== TCDM_05201 Dynein heavy chain, Trypanosoma cruzi ==

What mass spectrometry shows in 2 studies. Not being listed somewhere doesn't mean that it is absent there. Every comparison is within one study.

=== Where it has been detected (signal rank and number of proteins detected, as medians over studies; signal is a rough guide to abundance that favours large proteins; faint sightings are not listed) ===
• cultured cells: #370 of 3400 (2 studies, 340 to 400)
• cultured cells (Trypanosoma cruzi with Rattus norvegicus): #550 of 3100 (1 study)

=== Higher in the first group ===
• metacyclic trypomastigotes vs epimastigotes [Trypanosoma cruzi Sylvio X10 metacyclic trypomastigotes purified from culture vs Trypanosoma cruzi Sylvio X10 epimastigotes from axenic culture]: 1.9-fold (n=4)
• cell-derived trypomastigotes vs epimastigotes [Trypanosoma cruzi Sylvio X10 cell culture-derived trypomastigotes from infected H9-C2 cardiomyocyte cultures vs Trypanosoma cruzi Sylvio X10 epimastigotes from axenic culture]: 1.5-fold (n=4)